**Histone H4 (TGGT1_239260), Toxoplasma gondii**

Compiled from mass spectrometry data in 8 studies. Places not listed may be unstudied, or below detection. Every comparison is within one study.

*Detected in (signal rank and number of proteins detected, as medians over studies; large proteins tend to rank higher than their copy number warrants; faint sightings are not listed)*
tachyzoites	no. 17 of 4400 (3 studies, 16 to 160)
cultured cells	no. 50 of 2600 (1 study)

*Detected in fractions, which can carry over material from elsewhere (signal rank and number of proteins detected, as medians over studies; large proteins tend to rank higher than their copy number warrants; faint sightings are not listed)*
tachyzoites, cytoskeleton	no. 2 of 980 (1 study)
tachyzoites, exosomes	no. 4 of 320 (1 study)
tachyzoites, secreted proteins	no. 13 of 610 (1 study)
tachyzoites, vesicle-depleted supernatant	no. 15 of 510 (1 study)
tachyzoites, ectosomes	no. 13 of 230 (1 study)

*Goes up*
cultured human cells; Toxoplasma gondii infection vs uninfected: quantified only in infected (n=6)
mitochondria enriched from cultured human cells; Toxoplasma gondii infection vs uninfected: quantified only in infected (n=3)

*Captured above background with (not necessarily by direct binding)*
streptavidin pull-downs from extracellular Toxoplasma gondii RH tachyzoites after biotin labelling; CRMPB-TurboID biotinylation vs untagged control: 9.3x (n=2)